== Xenopus tropicalis mgst3 – Microsomal Glutathione S-transferase 3 ==

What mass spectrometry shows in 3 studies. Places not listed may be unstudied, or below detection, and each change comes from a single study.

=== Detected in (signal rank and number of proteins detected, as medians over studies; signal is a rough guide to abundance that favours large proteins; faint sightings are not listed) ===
embryo  rank 340 of 1900 (1 study)
toe tip with claw  rank 480 of 2100 (1 study)
back skin  rank 1000 of 2100 (1 study)
toe tip  rank 1100 of 2300 (1 study)

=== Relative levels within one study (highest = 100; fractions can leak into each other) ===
toe tip with claw 100, back skin 19, toe tip 15

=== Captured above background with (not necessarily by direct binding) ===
HA-E2f1 pull-down vs control pull-down, in anti-HA immunoprecipitates from stage 8 Xenopus tropicalis embryos: 4.8x (n=2)

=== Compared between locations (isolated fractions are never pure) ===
clawed inner toe tips vs back skin, in Xenopus tropicalis: 4.9x higher (n=3)